== Ece2, endothelin-converting enzyme 1 in Rattus norvegicus ==

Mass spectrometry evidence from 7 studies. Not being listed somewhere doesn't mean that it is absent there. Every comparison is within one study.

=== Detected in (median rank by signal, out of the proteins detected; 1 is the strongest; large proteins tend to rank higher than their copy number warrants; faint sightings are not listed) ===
* spinal cord: rank 3200 of 6700 (2 studies)
* neurointermediate lobe of pituitary: rank 3600 of 7400 (2 studies, 3200 to 4000)
* nucleus accumbens: rank 3400 of 5900 (2 studies, 2600 to 4200)

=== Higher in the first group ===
* membrane-enriched fraction of rat L6 myoblast cell line differentiated into myotubes | 3 days of differentiation vs undifferentiated myoblasts | 1.4x (n=3)